## Homo sapiens FAM186B (Protein FAM186B)

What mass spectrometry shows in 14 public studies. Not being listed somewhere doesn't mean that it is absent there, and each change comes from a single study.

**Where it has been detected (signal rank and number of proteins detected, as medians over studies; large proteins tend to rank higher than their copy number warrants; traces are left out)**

- ovarian tumor; #1300 of 8900 (1 study)
- endometrium; #1400 of 4000 (1 study)
- SKOV3-IP1 cells; #2100 of 6300 (1 study)
- brain; #2100 of 5100 (1 study)
- seminal vesicle; #1300 of 1800 (1 study)
- LS174T cells; #2500 of 6000 (1 study)
- pericytes; #3400 of 6500 (1 study)
- sperm; #3000 of 5000 (3 studies, 700 to 3700)
- Merkel cell carcinoma xenograft tumor (Homo sapiens with Mus musculus); #5300 of 11000 (1 study)
- pericytes (Homo sapiens with Human immunodeficiency virus 1 with Severe acute respiratory syndrome coronavirus 2); #4200 of 6500 (1 study)

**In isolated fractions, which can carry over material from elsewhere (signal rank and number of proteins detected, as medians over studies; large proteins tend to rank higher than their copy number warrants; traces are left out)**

- IMR-90 cells, soluble fraction; #99 of 7100 (1 study)
- T47D cells, mitochondria; #170 of 2100 (1 study)
- MDA-MB-231 cells, mitochondria; #450 of 2100 (1 study)

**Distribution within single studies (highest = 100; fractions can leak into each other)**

- T47D cells mitochondria 100, MDA-MB-231 cells mitochondria 26, MCF-12F cells mitochondria 17

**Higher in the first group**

- human ReNcell neural stem cells differentiated into neurons; day 8 vs day 0 of neuronal induction, 2D culture: 2.4x (n=2)
- human ReNcell neural stem cells differentiated into neurons; day 18 vs day 0 of neuronal induction, 2D culture: 3.9x (n=2)
- human ReNcell neural stem cells differentiated into neurons; day 3 vs day 0 of neuronal induction, 3D culture: 2.2x (n=2)
- human ReNcell neural stem cells differentiated into neurons; day 8 vs day 0 of neuronal induction, 3D culture: 2.7x (n=2)
- human ReNcell neural stem cells differentiated into neurons; day 18 vs day 0 of neuronal induction, 3D culture: 4.2x (n=2)

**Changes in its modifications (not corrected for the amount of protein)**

- K767 acetylation (Q8IYM0): human HAP1 cells; MS-275 (3 µM, 24 h) vs untreated: 3x higher (n=3)
- K767 acetylation (Q8IYM0): human HAP1 cells; HDAC3 knockout with catalytically inactive HDAC3 vs wild type: 1.6x higher (n=3)